## GLNB2 (Globin B2) in Equus caballus [A0A1K0FUK6]

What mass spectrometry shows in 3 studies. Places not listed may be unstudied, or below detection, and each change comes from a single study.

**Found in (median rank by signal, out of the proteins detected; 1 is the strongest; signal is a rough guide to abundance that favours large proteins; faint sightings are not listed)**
common digital extensor tendon: no. 900 of 3800 (1 study)
left atrium: no. 780 of 2800 (2 studies, 52 to 1500)
right atrium: no. 1100 of 3000 (1 study)
left ventricle: no. 1300 of 2700 (1 study)

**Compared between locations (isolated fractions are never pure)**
deep digital flexor tendon vs common digital extensor tendon — Equus caballus — 1.8x higher (n=19)